**Chlorocebus sabaeus TRAPPC8, Trafficking protein particle complex 8**

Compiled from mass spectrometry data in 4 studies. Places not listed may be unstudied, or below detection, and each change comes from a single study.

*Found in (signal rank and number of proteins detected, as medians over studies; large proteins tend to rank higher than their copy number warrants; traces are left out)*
- Vero E6 cells [no. 2500 of 5100 (2 studies, 2400 to 2600)]
- Vero E6 cells (Chlorocebus sabaeus with Severe acute respiratory syndrome coronavirus 2) [no. 2300 of 4400 (3 studies, 2300 to 2400)]
- COS-7 cells [no. 3900 of 7900 (1 study)]